**Protein composition of isolated rat Sertoli cells [1-489 of 4402]**

Sertoli cells are the somatic support cells of the seminiferous tubules. They nourish developing germ cells and form the blood–testis barrier. Here they were isolated from rat testis and lysed whole.

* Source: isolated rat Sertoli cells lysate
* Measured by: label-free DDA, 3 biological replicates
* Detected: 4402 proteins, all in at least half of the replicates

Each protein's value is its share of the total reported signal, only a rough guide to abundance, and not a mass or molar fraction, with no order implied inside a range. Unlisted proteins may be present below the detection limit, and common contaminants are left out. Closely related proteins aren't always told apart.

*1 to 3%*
{"gene_name": "Atp5f1a", "protein_id": "P15999"}
{"gene_name": "Flna", "protein_id": "C0JPT7"}
{"gene_name": "H4c2", "protein_id": "P62804"}
{"gene_name": "Hsp90b1", "protein_id": "A0A0A0MY09"}
{"gene_name": "Hspa5", "protein_id": "GRP78_RAT"}
{"gene_name": "Pdia3", "protein_id": "A0A0H2UHM5"}
{"gene_name": "Vcl", "protein_id": "A0A0G2K8V2"}
{"gene_name": "Vim", "protein_id": "P31000"}

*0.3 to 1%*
{"gene": "Aco2", "protein_id": "Q9ER34"}
{"gene": "Ahcy", "protein_id": "P10760"}
{"gene": "Ahnak", "protein_id": "A0A0G2JUA5"}
{"gene": "Akr1b1", "protein_id": "P07943"}
{"gene": "Atp5f1b", "protein_id": "P10719"}
{"gene": "Calm1", "protein_id": "P0DP29"}
{"gene": "Calr", "protein_id": "P18418"}
{"gene": "Cct8", "protein_id": "D4ACB8"}
{"gene": "Cd2ap", "protein_id": "F1LRS8"}
{"gene": "Cltc", "protein_id": "P11442"}
{"gene": "Cs", "protein_id": "G3V936"}
{"gene": "Cyb5r3", "protein_id": "P20070"}
{"gene": "Diablo", "protein_id": "Q5RK17"}
{"gene": "Dync1h1", "protein_id": "M0R9X8"}
{"gene": "Eef2", "protein_id": "P05197"}
{"gene": "Eno1", "protein_id": "P04764"}
{"gene": "Fasn", "protein_id": "P12785"}
{"gene": "Got2", "protein_id": "P00507"}
{"gene": "Gstm1", "protein_id": "P04905"}
{"gene": "Gstm6", "protein_id": "B0BN47"}
{"gene": "Hsp90aa1", "protein_id": "P82995"}
{"gene": "Hspa8", "protein_id": "P63018"}
{"gene": "Hspa9", "protein_id": "P48721"}
{"gene": "Hspd1", "protein_id": "P63039"}
{"gene": "Hyou1", "protein_id": "Q6P136"}
{"gene": "Ldhb", "protein_id": "P42123"}
{"gene": "Mdh2", "protein_id": "P04636"}
{"gene": "Myh9", "protein_id": "G3V6P7"}
{"gene": "Nnt", "protein_id": "Q5BJZ3"}
{"gene": "P4hb", "protein_id": "P04785"}
{"gene": "Pebp1", "protein_id": "P31044"}
{"gene": "Plec", "protein_id": "Q6S3A0"}
{"gene": "Prdx1l1", "protein_id": "A0A0G2K3Z9"}
{"gene": "RGD1565183", "protein_id": "D3ZJD3"}
{"gene": "Tagln2", "protein_id": "Q5XFX0"}
{"gene": "Tln1", "protein_id": "G3V852"}
{"gene": "Trim47", "protein_id": "D3ZA22"}
{"gene": "Vdac2", "protein_id": "P81155"}
{"gene": "Zyx", "protein_id": "D4A7U1"}

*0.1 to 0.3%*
{"gene_name": "Acaa2", "protein_id": "G3V9U2"}
{"gene_name": "Acad9", "protein_id": "B1WC61"}
{"gene_name": "Acly", "protein_id": "A0A0G2K5E7"}
{"gene_name": "Acot9", "protein_id": "Q5U2X8"}
{"gene_name": "Acsbg1", "protein_id": "Q924N5"}
{"gene_name": "Ak3", "protein_id": "Q6P2A5"}
{"gene_name": "Akr1a1", "protein_id": "P51635"}
{"gene_name": "Aldh1a1", "protein_id": "P51647"}
{"gene_name": "Aldh2", "protein_id": "P11884"}
{"gene_name": "Aldh6a1", "protein_id": "G3V7J0"}
{"gene_name": "Aldh9a1", "protein_id": "A0A0G2JSI1"}
{"gene_name": "Aldoa", "protein_id": "P05065"}
{"gene_name": "Anxa1", "protein_id": "P07150"}
{"gene_name": "Anxa2", "protein_id": "Q07936"}
{"gene_name": "Anxa5", "protein_id": "P14668"}
{"gene_name": "Anxa6", "protein_id": "Q6IMZ3"}
{"gene_name": "Atic", "protein_id": "O35567"}
{"gene_name": "Atp1a1", "protein_id": "P06685"}
{"gene_name": "Atp2a2", "protein_id": "P11507"}
{"gene_name": "Atp5f1c", "protein_id": "P35435"}
{"gene_name": "Atp5pb", "protein_id": "P19511"}
{"gene_name": "Atp5po", "protein_id": "Q06647"}
{"gene_name": "Cald1", "protein_id": "G3V9E3"}
{"gene_name": "Cand1", "protein_id": "P97536"}
{"gene_name": "Canx", "protein_id": "P35565"}
{"gene_name": "Cap1", "protein_id": "Q08163"}
{"gene_name": "Cct2", "protein_id": "Q5XIM9"}
{"gene_name": "Cct3", "protein_id": "Q6P502"}
{"gene_name": "Cct4", "protein_id": "Q7TPB1"}
{"gene_name": "Cct5", "protein_id": "Q68FQ0"}
{"gene_name": "Cct6a", "protein_id": "Q3MHS9"}
{"gene_name": "Cct7", "protein_id": "D4AC23"}
{"gene_name": "Col1a1", "protein_id": "P02454"}
{"gene_name": "Copa", "protein_id": "G3V6T1"}
{"gene_name": "COX2", "protein_id": "Q5UAJ6"}
{"gene_name": "Cox4i1", "protein_id": "P10888"}
{"gene_name": "Cox5a", "protein_id": "P11240"}
{"gene_name": "Cse1l", "protein_id": "D3ZPR0"}
{"gene_name": "Ddost", "protein_id": "Q641Y0"}
{"gene_name": "Des", "protein_id": "Q6P725"}
{"gene_name": "Dld", "protein_id": "Q6P6R2"}
{"gene_name": "Dlst", "protein_id": "G3V6P2"}
{"gene_name": "Eci1", "protein_id": "P23965"}
{"gene_name": "Eef1a1", "protein_id": "P62630"}
{"gene_name": "Eef1d", "protein_id": "Q68FR9"}
{"gene_name": "Eef1g", "protein_id": "Q68FR6"}
{"gene_name": "Eprs", "protein_id": "A0A0G2JZI2"}
{"gene_name": "Etl4", "protein_id": "M0R5H1"}
{"gene_name": "Fabp3", "protein_id": "P07483"}
{"gene_name": "Flnb", "protein_id": "A0A0G2JXT8"}
{"gene_name": "Flnc", "protein_id": "A0A0H2UHR7"}
{"gene_name": "Ganab", "protein_id": "D3ZAN3"}
{"gene_name": "Gcn1l1", "protein_id": "F1LRI5"}
{"gene_name": "Gm2a", "protein_id": "Q6IN37"}
{"gene_name": "Gsta4", "protein_id": "A9UMW1"}
{"gene_name": "Gstm2", "protein_id": "B6DYQ2"}
{"gene_name": "Gstm3", "protein_id": "G3V8H3"}
{"gene_name": "Gstp1", "protein_id": "B6DYQ7"}
{"gene_name": "H1-1", "protein_id": "D4A3K5"}
{"gene_name": "H1-5", "protein_id": "D3ZBN0"}
{"gene_name": "Hadha", "protein_id": "Q64428"}
{"gene_name": "Hadhb", "protein_id": "Q60587"}
{"gene_name": "Hibadh", "protein_id": "P29266"}
{"gene_name": "Hint1", "protein_id": "P62959"}
{"gene_name": "Hist1h2bo", "protein_id": "A0A0G2JXI9"}
{"gene_name": "Hnrnpm", "protein_id": "F1M3D3"}
{"gene_name": "Hprt1", "protein_id": "P27605"}
{"gene_name": "Hsd17b4", "protein_id": "P97852"}
{"gene_name": "Hsp90ab1", "protein_id": "P34058"}
{"gene_name": "Hspa2", "protein_id": "P14659"}
{"gene_name": "Hspa4", "protein_id": "F1LRV4"}
{"gene_name": "Hspa4l", "protein_id": "B4F772"}
{"gene_name": "Hspe1", "protein_id": "P26772"}
{"gene_name": "Idh2", "protein_id": "P56574"}
{"gene_name": "Idh3a", "protein_id": "F1LNF7"}
{"gene_name": "Immt", "protein_id": "A0A0G2JVH4"}
{"gene_name": "Itga6", "protein_id": "G3V667"}
{"gene_name": "Itgb1", "protein_id": "A0A0G2JSK5"}
{"gene_name": "Lamp1", "protein_id": "P14562"}
{"gene_name": "Ldha", "protein_id": "B5DEN4"}
{"gene_name": "Ldhc", "protein_id": "Q6AYX2"}
{"gene_name": "Lmnb1", "protein_id": "G3V7U4"}
{"gene_name": "Lrp1", "protein_id": "G3V928"}
{"gene_name": "Mapk3", "protein_id": "P21708"}
{"gene_name": "Mdh1", "protein_id": "O88989"}
{"gene_name": "Me2", "protein_id": "A0A0G2K502"}
{"gene_name": "Mthfd1", "protein_id": "G3V6S5"}
{"gene_name": "Myh11", "protein_id": "E9PTU4"}
{"gene_name": "Myo1c", "protein_id": "Q63355"}
{"gene_name": "Myof", "protein_id": "A0A0G2K695"}
{"gene_name": "Nasp", "protein_id": "Q66HD3"}
{"gene_name": "Ndufs1", "protein_id": "Q66HF1"}
{"gene_name": "Nes", "protein_id": "G3V8F8"}
{"gene_name": "Nt5e", "protein_id": "P21588"}
{"gene_name": "Oxct1", "protein_id": "B2GV06"}
{"gene_name": "Park7", "protein_id": "O88767"}
{"gene_name": "Pdcd6ip", "protein_id": "A0A140TAA4"}
{"gene_name": "Pdia6", "protein_id": "A0A0G2JSZ5"}
{"gene_name": "Pfn1", "protein_id": "P62963"}
{"gene_name": "Phb2", "protein_id": "A0A0G2KB63"}
{"gene_name": "Phgdh", "protein_id": "O08651"}
{"gene_name": "Ppia", "protein_id": "P10111"}
{"gene_name": "Ppib", "protein_id": "P24368"}
{"gene_name": "Prdx2", "protein_id": "A0A0G2JSH9"}
{"gene_name": "Prdx4", "protein_id": "Q9Z0V5"}
{"gene_name": "Prdx6", "protein_id": "O35244"}
{"gene_name": "Psat1", "protein_id": "Q80YG1"}
{"gene_name": "Psmd2", "protein_id": "Q4FZT9"}
{"gene_name": "Pyroxd2", "protein_id": "Q68FT3"}
{"gene_name": "Q7M0F9", "protein_id": "Q7M0F9"}
{"gene_name": "Rab11b", "protein_id": "O35509"}
{"gene_name": "Rab7a", "protein_id": "P09527"}
{"gene_name": "Rnf40", "protein_id": "Q8CJB9"}
{"gene_name": "Rpl13", "protein_id": "P41123"}
{"gene_name": "Rpl13a", "protein_id": "Q5RK10"}
{"gene_name": "Rpl18", "protein_id": "A0A0H2UHS7"}
{"gene_name": "Rpl4", "protein_id": "Q6P3V9"}
{"gene_name": "Rpl6-ps1", "protein_id": "F1LQS3"}
{"gene_name": "Rpl7", "protein_id": "B0K031"}
{"gene_name": "Rplp0", "protein_id": "P19945"}
{"gene_name": "Rpn1", "protein_id": "Q6P7A7"}
{"gene_name": "Rps16", "protein_id": "P62250"}
{"gene_name": "Rps23", "protein_id": "P62268"}
{"gene_name": "Rps9", "protein_id": "P29314"}
{"gene_name": "Rrbp1", "protein_id": "F1M853"}
{"gene_name": "Rtn4", "protein_id": "F1LQN3"}
{"gene_name": "Scp2", "protein_id": "F1LQ55"}
{"gene_name": "Sdha", "protein_id": "Q920L2"}
{"gene_name": "Sh3gl1", "protein_id": "O35964"}
{"gene_name": "Slc25a3", "protein_id": "G3V741"}
{"gene_name": "Slmap", "protein_id": "A0A0G2JWA5"}
{"gene_name": "Sod1", "protein_id": "Q6LDS4"}
{"gene_name": "Sod2", "protein_id": "P07895"}
{"gene_name": "Sptbn1", "protein_id": "A0A0G2K8W9"}
{"gene_name": "Stip1", "protein_id": "O35814"}
{"gene_name": "Stom", "protein_id": "Q5XI04"}
{"gene_name": "Sucla2", "protein_id": "B2RZ24"}
{"gene_name": "Tcp1", "protein_id": "P28480"}
{"gene_name": "Tkfc", "protein_id": "Q4KLZ6"}
{"gene_name": "Tpp1", "protein_id": "Q642E6"}
{"gene_name": "Tpp2", "protein_id": "Q64560"}
{"gene_name": "Trap1", "protein_id": "Q5XHZ0"}
{"gene_name": "Trim28", "protein_id": "O08629"}
{"gene_name": "Tufm", "protein_id": "P85834"}
{"gene_name": "Uqcrc2", "protein_id": "P32551"}
{"gene_name": "Vat1", "protein_id": "Q3MIE4"}
{"gene_name": "Vdac1", "protein_id": "Q9Z2L0"}
{"gene_name": "Vdac3", "protein_id": "A0A0G2JSR0"}
{"gene_name": "Xpo1", "protein_id": "Q80U96"}
{"gene_name": "Ywhae", "protein_id": "P62260"}
{"gene_name": "Ywhaz", "protein_id": "P63102"}

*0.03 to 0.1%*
{"symbol": "A0A0G2K2F6", "accession": "A0A0G2K2F6"}
{"symbol": "A0A0G2K613", "accession": "A0A0G2K613"}
{"symbol": "A0A0G2QC62", "accession": "A0A0G2QC62"}
{"symbol": "Acaca", "accession": "P11497"}
{"symbol": "Acat1", "accession": "P17764"}
{"symbol": "Acp6", "accession": "Q4FZU0"}
{"symbol": "Acss2", "accession": "G3V9U0"}
{"symbol": "Ahcyl1", "accession": "B5DFN2"}
{"symbol": "Ahsa1", "accession": "B0BN63"}
{"symbol": "Aifm1", "accession": "A0A0G2K7K2"}
{"symbol": "Ak2", "accession": "A0A0G2JSG6"}
{"symbol": "Akr1b8", "accession": "G3V786"}
{"symbol": "Akr7a3", "accession": "P38918"}
{"symbol": "Ap1b1", "accession": "A0A0G2K2V2"}
{"symbol": "Ap1g1", "accession": "B2RYN6"}
{"symbol": "Ap2b1", "accession": "P62944"}
{"symbol": "Ap2m1", "accession": "A0A140TAH5"}
{"symbol": "Apeh", "accession": "P13676"}
{"symbol": "Api5", "accession": "B1WC49"}
{"symbol": "Arcn1", "accession": "Q66H80"}
{"symbol": "Arf1", "accession": "P84079"}
{"symbol": "Arf4", "accession": "P61751"}
{"symbol": "Arhgap1", "accession": "D4A6C5"}
{"symbol": "Arhgdia", "accession": "Q5XI73"}
{"symbol": "Arpc3", "accession": "B2GV73"}
{"symbol": "Arpc4", "accession": "B2RZ72"}
{"symbol": "Atp13a1", "accession": "B5DEX7"}
{"symbol": "Atp5f1d", "accession": "P35434"}
{"symbol": "Atp5me", "accession": "P29419"}
{"symbol": "Atp5mg", "accession": "Q6PDU7"}
{"symbol": "Atp5pd", "accession": "P31399"}
{"symbol": "Atp6v1a", "accession": "D4A133"}
{"symbol": "Atp6v1b2", "accession": "P62815"}
{"symbol": "Bag6", "accession": "Q6MG49"}
{"symbol": "Bcat2", "accession": "O35854"}
{"symbol": "Bdh1", "accession": "A0A0G2JSH2"}
{"symbol": "Blmh", "accession": "A1A5L1"}
{"symbol": "Cabs1", "accession": "Q68FX6"}
{"symbol": "Cad", "accession": "D4A8A0"}
{"symbol": "Cat", "accession": "P04762"}
{"symbol": "Ccdc50", "accession": "Q810U0"}
{"symbol": "Ccnyl1", "accession": "F1M4U0"}
{"symbol": "Cd59", "accession": "P27274"}
{"symbol": "Cdc37", "accession": "Q63692"}
{"symbol": "Cenpf", "accession": "E9PT83"}
{"symbol": "Cfap36", "accession": "Q4V8E4"}
{"symbol": "Cgn", "accession": "D4A4X4"}
{"symbol": "Cisd1", "accession": "B0K020"}
{"symbol": "Ckap4", "accession": "D3ZH41"}
{"symbol": "Clgn", "accession": "D3ZFS2"}
{"symbol": "Cnn1", "accession": "Q08290"}
{"symbol": "Cnn3", "accession": "P37397"}
{"symbol": "Cnp", "accession": "A0A097BVJ5"}
{"symbol": "Col18a1", "accession": "F1LR02"}
{"symbol": "Copb1", "accession": "P23514"}
{"symbol": "Cops2", "accession": "P61203"}
{"symbol": "Cotl1", "accession": "B0BNA5"}
{"symbol": "Cox5b", "accession": "P12075"}
{"symbol": "Cox6c2", "accession": "P11951"}
{"symbol": "Cp", "accession": "A0A0G2K9I6"}
{"symbol": "Cpt2", "accession": "P18886"}
{"symbol": "Ctnnb1", "accession": "A0A0G2JT93"}
{"symbol": "Ctsd", "accession": "P24268"}
{"symbol": "Cyb5r1", "accession": "G3V9S0"}
{"symbol": "Cycs", "accession": "P62898"}
{"symbol": "Cyct", "accession": "P10715"}
{"symbol": "Dars", "accession": "A9CMB7"}
{"symbol": "Dctn2", "accession": "A0A0G2JUC7"}
{"symbol": "Dlat", "accession": "P08461"}
{"symbol": "Dnajc13", "accession": "D3ZN27"}
{"symbol": "Dnm1l", "accession": "O35303"}
{"symbol": "Dnpep", "accession": "Q4V8H5"}
{"symbol": "Dpysl2", "accession": "P47942"}
{"symbol": "Ech1", "accession": "Q62651"}
{"symbol": "Echs1", "accession": "P14604"}
{"symbol": "Edc4", "accession": "Q3ZAV8"}
{"symbol": "Eef1b2", "accession": "A6IPG1"}
{"symbol": "Efl1", "accession": "D3ZXJ5"}
{"symbol": "Eif4g2", "accession": "F1LN59"}
{"symbol": "Erap1", "accession": "Q9JJ22"}
{"symbol": "Erlin2", "accession": "B5DEH2"}
{"symbol": "Erp29", "accession": "P52555"}
{"symbol": "Erp44", "accession": "Q5VLR5"}
{"symbol": "Espn", "accession": "Q63618"}
{"symbol": "Etfa", "accession": "P13803"}
{"symbol": "Etfb", "accession": "Q68FU3"}
{"symbol": "Fabp9", "accession": "P55054"}
{"symbol": "Fam213a", "accession": "F213A_RAT"}
{"symbol": "Fdxr", "accession": "P56522"}
{"symbol": "Fh", "accession": "P14408"}
{"symbol": "Fn1", "accession": "A0A096P6L8"}
{"symbol": "Fuca1", "accession": "A0A0G2JSJ8"}
{"symbol": "Gapdh", "accession": "P04797"}
{"symbol": "Gars1", "accession": "Q5I0G4"}
{"symbol": "Gatm", "accession": "A0A140TA89"}
{"symbol": "Gdi2", "accession": "P50399"}
{"symbol": "Glo1", "accession": "Q6P7Q4"}
{"symbol": "Glud1", "accession": "P10860"}
{"symbol": "Gmps", "accession": "Q4V7C6"}
{"symbol": "Got1", "accession": "P13221"}
{"symbol": "Gpd1", "accession": "O35077"}
{"symbol": "Gpi", "accession": "Q6P6V0"}
{"symbol": "Gstm4", "accession": "Q5BK56"}
{"symbol": "Gstm5", "accession": "Q9Z1B2"}
{"symbol": "H1-0", "accession": "P43278"}
{"symbol": "Hcfc1", "accession": "D3ZN95"}
{"symbol": "Hdlbp", "accession": "Q3KRF2"}
{"symbol": "Hexa", "accession": "Q641X3"}
{"symbol": "Hexb", "accession": "Q6AXR4"}
{"symbol": "Hmgb1", "accession": "B4F758"}
{"symbol": "Hnrnpa2b1", "accession": "F1LNF1"}
{"symbol": "Hoga1", "accession": "D4A2K1"}
{"symbol": "Hp1bp3", "accession": "Q6P747"}
{"symbol": "Hsd17b10", "accession": "B0BMW2"}
{"symbol": "Iars", "accession": "F1LS86"}
{"symbol": "Iars2", "accession": "A0A0G2K261"}
{"symbol": "Idh1", "accession": "P41562"}
{"symbol": "Idh3B", "accession": "Q68FX0"}
{"symbol": "Ikbkap", "accession": "F1LP76"}
{"symbol": "Inppl1", "accession": "Q9WVR3"}
{"symbol": "Ipo5", "accession": "D4A781"}
{"symbol": "Iqgap1", "accession": "G3V7Q7"}
{"symbol": "Itga9", "accession": "D3ZN51"}
{"symbol": "Ivd", "accession": "P12007"}
{"symbol": "Kars1", "accession": "Q5XIM7"}
{"symbol": "Kif5b", "accession": "Q2PQA9"}
{"symbol": "Kpnb1", "accession": "F2Z3Q8"}
{"symbol": "Lamp2", "accession": "P17046"}
{"symbol": "Lap3", "accession": "Q68FS4"}
{"symbol": "Lars", "accession": "Q5PPJ6"}
{"symbol": "Ldb3", "accession": "A0A096MJ01"}
{"symbol": "Lman1", "accession": "A0A0G2JXC1"}
{"symbol": "Lman2", "accession": "B0BNG3"}
{"symbol": "Lnpep", "accession": "A0A0G2JUW8"}
{"symbol": "LOC100360846", "accession": "A0A0G2JSL0"}
{"symbol": "LOC100363782", "accession": "G3V6H0"}
{"symbol": "LOC100909441", "accession": "A0A0H2UHM7"}
{"symbol": "LOC100910017", "accession": "D3ZX87"}
{"symbol": "LOC134480579", "accession": "D3ZPN7"}
{"symbol": "Lonp1", "accession": "Q924S5"}
{"symbol": "Lrrc46", "accession": "G3V7B2"}
{"symbol": "Lrrn4", "accession": "F1LTX4"}
{"symbol": "Man2b1", "accession": "Q6P762"}
{"symbol": "Manf", "accession": "B2RZ09"}
{"symbol": "Map1b", "accession": "P15205"}
{"symbol": "Mars", "accession": "D3Z941"}
{"symbol": "Me1", "accession": "A0A0G2K1S6"}
{"symbol": "Mesd", "accession": "Q5U2R7"}
{"symbol": "Mgst1", "accession": "B6DYQ4"}
{"symbol": "Mif", "accession": "A0A0F7RQL3"}
{"symbol": "Mthfd1l", "accession": "B2GUZ3"}
{"symbol": "Mvp", "accession": "Q62667"}
{"symbol": "Myh10", "accession": "G3V9Y1"}
{"symbol": "Myo1d", "accession": "Q63357"}
{"symbol": "Ndufa12", "accession": "F1LXA0"}
{"symbol": "Ndufa9", "accession": "Q5BK63"}
{"symbol": "Nedd4", "accession": "A0A0G2K0B4"}
{"symbol": "NEWGENE_621351", "accession": "A0A0G2K5E8"}
{"symbol": "Nme2", "accession": "P19804"}
{"symbol": "Npc2", "accession": "F7FJQ3"}
{"symbol": "Npepps", "accession": "F1M9V7"}
{"symbol": "Npm1", "accession": "P13084"}
{"symbol": "Nup54", "accession": "P70582"}
{"symbol": "Nup93", "accession": "Q66HC5"}
{"symbol": "Ogdh", "accession": "Q5XI78"}
{"symbol": "Ogdhl", "accession": "D3ZQD3"}
{"symbol": "P4ha1", "accession": "P54001"}
{"symbol": "Pa2g4", "accession": "Q6AYD3"}
{"symbol": "Pafah1b1", "accession": "P63004"}
{"symbol": "Pdha1l1", "accession": "A0A0G2JW90"}
{"symbol": "Pdhb", "accession": "A0A0G2KAM3"}
{"symbol": "Pdilt", "accession": "Q5XI02"}
{"symbol": "Pdk3", "accession": "B5DFI9"}
{"symbol": "Pdlim5", "accession": "Q62920"}
{"symbol": "Pgk1", "accession": "P16617"}
{"symbol": "Pgls", "accession": "P85971"}
{"symbol": "Phb", "accession": "PHB_RAT"}
{"symbol": "Plin3", "accession": "M0RA08"}
{"symbol": "Pnpt1", "accession": "G3V6G7"}
{"symbol": "Por", "accession": "P00388"}
{"symbol": "Ppp2r1a", "accession": "Q5XI34"}
{"symbol": "Prdx3", "accession": "G3V7I0"}
{"symbol": "Prdx5", "accession": "A0A0G2JSS8"}
{"symbol": "Prkcsh", "accession": "B1WC34"}
{"symbol": "Psap", "accession": "F7EPE0"}
{"symbol": "Psma3", "accession": "P18422"}
{"symbol": "Psma4", "accession": "P21670"}
{"symbol": "Psma6", "accession": "P60901"}
{"symbol": "Psmb1", "accession": "P18421"}
{"symbol": "Psmb2", "accession": "P40307"}
{"symbol": "Psmb4", "accession": "G3V8U9"}
{"symbol": "Psmb5", "accession": "G3V7Q6"}
{"symbol": "Psmc1", "accession": "P62193"}
{"symbol": "Psmc2", "accession": "G3V7L6"}
{"symbol": "Psmc5", "accession": "P62198"}
{"symbol": "Psmd1", "accession": "G3V8B6"}
{"symbol": "Psmd11", "accession": "F1LMZ8"}
{"symbol": "Psmd12", "accession": "Q5XIC6"}
{"symbol": "Psmd13", "accession": "B0BN93"}
{"symbol": "Psmd3", "accession": "Q5U2S7"}
{"symbol": "Psmd7", "accession": "D4AEH3"}
{"symbol": "Psmd8", "accession": "F1LMQ3"}
{"symbol": "Psme1", "accession": "Q6P9V7"}
{"symbol": "Ptgis", "accession": "Q62969"}
{"symbol": "Pycr2", "accession": "Q6AY23"}
{"symbol": "Qars1", "accession": "Q66H61"}
{"symbol": "Rab14", "accession": "B0BMW0"}
{"symbol": "Rab1A", "accession": "Q6NYB7"}
{"symbol": "Rab33b", "accession": "F1LW77"}
{"symbol": "Rab35", "accession": "Q5U316"}
{"symbol": "Rac1", "accession": "Q6RUV5"}
{"symbol": "Rack1", "accession": "P63245"}
{"symbol": "Rai14", "accession": "Q5U312"}
{"symbol": "Ran", "accession": "P62828"}
{"symbol": "Rangap1", "accession": "F1MAA5"}
{"symbol": "Rars1", "accession": "P40329"}
{"symbol": "RGD1310127", "accession": "G3V8P5"}
{"symbol": "Rpl10a", "accession": "P62907"}
{"symbol": "Rpl15", "accession": "P61314"}
{"symbol": "Rpl18a", "accession": "P62718"}
{"symbol": "Rpl32", "accession": "P62912"}
{"symbol": "Rpl35al5", "accession": "D3ZZN4"}
{"symbol": "Rpl8", "accession": "P62919"}
{"symbol": "Rps18", "accession": "A0A0H2UHT6"}
{"symbol": "Rps19", "accession": "P17074"}
{"symbol": "Rps25", "accession": "A0A0H2UHU0"}
{"symbol": "Rps3", "accession": "P62909"}
{"symbol": "Rps5", "accession": "B0BN81"}
{"symbol": "Ruvbl1", "accession": "P60123"}
{"symbol": "Ruvbl2", "accession": "G3V8T5"}
{"symbol": "Sacm1l", "accession": "Q9ES21"}
{"symbol": "Samm50", "accession": "Q6AXV4"}
{"symbol": "Sar1a", "accession": "A0A0G2JUD2"}
{"symbol": "Sdhb", "accession": "P21913"}
{"symbol": "Sec22b", "accession": "Q4KM74"}
{"symbol": "Sec31a", "accession": "A0A0G2K0X9"}
{"symbol": "Septin2", "accession": "Q91Y81"}
{"symbol": "Serpinb6", "accession": "Q6P9U0"}
{"symbol": "Shmt2", "accession": "Q5U3Z7"}
{"symbol": "Slc25a24", "accession": "B1WC67"}
{"symbol": "Slc27a1", "accession": "Q6GMM8"}
{"symbol": "Slc2a3", "accession": "A0A0G2JSJ3"}
{"symbol": "Snx27", "accession": "G3V8U4"}
{"symbol": "Spata5", "accession": "A0A0G2K0I1"}
{"symbol": "Srpra", "accession": "Q3KRC3"}
{"symbol": "Srrm2", "accession": "A0A0G2K2M9"}
{"symbol": "St13", "accession": "P50503"}
{"symbol": "Stim1", "accession": "A0A0G2K5C8"}
{"symbol": "Stmn1", "accession": "P13668"}
{"symbol": "Stx12", "accession": "A0A0G2JVB6"}
{"symbol": "Suclg1", "accession": "A0A0H2UHE1"}
{"symbol": "Taldo1", "accession": "Q9EQS0"}
{"symbol": "Tbca", "accession": "Q6PEC1"}
{"symbol": "Tex101", "accession": "G3V8N9"}
{"symbol": "Tf", "accession": "A0A0G2QC06"}
{"symbol": "Tfrc", "accession": "Q99376"}
{"symbol": "Thop1", "accession": "P24155"}
{"symbol": "Tmed10", "accession": "Q63584"}
{"symbol": "Tpm3", "accession": "Q63610"}
{"symbol": "Tpm4", "accession": "P09495"}
{"symbol": "Tpr", "accession": "F1MA98"}
{"symbol": "Tpt1", "accession": "P63029"}
{"symbol": "Tst", "accession": "P24329"}
{"symbol": "Tsta3", "accession": "G3V762"}
{"symbol": "Ttc21a", "accession": "D3ZZJ4"}
{"symbol": "Ttll12", "accession": "D4A1Q9"}
{"symbol": "Tuba3a", "accession": "Q68FR8"}
{"symbol": "Tubb3", "accession": "Q4QRB4"}
{"symbol": "Tubb4b", "accession": "G3V7C6"}
{"symbol": "Tubb5", "accession": "P69897"}
{"symbol": "Tubb6", "accession": "Q4QQV0"}
{"symbol": "Uba1", "accession": "Q5U300"}
{"symbol": "Uba2", "accession": "B1WC32"}
{"symbol": "Uba6", "accession": "D4A8H3"}
{"symbol": "Ube2n", "accession": "Q9EQX9"}
{"symbol": "Uchl1", "accession": "Q00981"}
{"symbol": "Ugp2", "accession": "A0A0G2K542"}
{"symbol": "Uqcrb", "accession": "B2RYS2"}
{"symbol": "Uqcrfs1", "accession": "P20788"}
{"symbol": "Usp14", "accession": "A0A0G2JVV5"}
{"symbol": "Usp5", "accession": "D3ZVQ0"}
{"symbol": "Vars1", "accession": "Q04462"}
{"symbol": "Vcp", "accession": "P46462"}
{"symbol": "Vps35", "accession": "G3V8A5"}
{"symbol": "Wdr1", "accession": "Q5RKI0"}
{"symbol": "Wdr54", "accession": "D3ZX63"}
{"symbol": "Xpnpep1", "accession": "A0A0G2JV31"}
{"symbol": "Yars", "accession": "A0A0H2UHG0"}
{"symbol": "Ybx2", "accession": "D4A3P0"}
{"symbol": "Ywhab", "accession": "P35213"}
{"symbol": "Zadh2", "accession": "D4A264"}

Cytoskeletal and adhesion proteins are prominent near the top of the list: filamin A, vinculin, vimentin, non-muscle myosin 9, zyxin, plectin and talin, with CD2-associated protein, in keeping with a somatic epithelial support cell. Several Mu-class glutathione S-transferases are abundant. The germ-cell helicase Ddx4 is detected at a low level, so there is minor germ-cell carryover.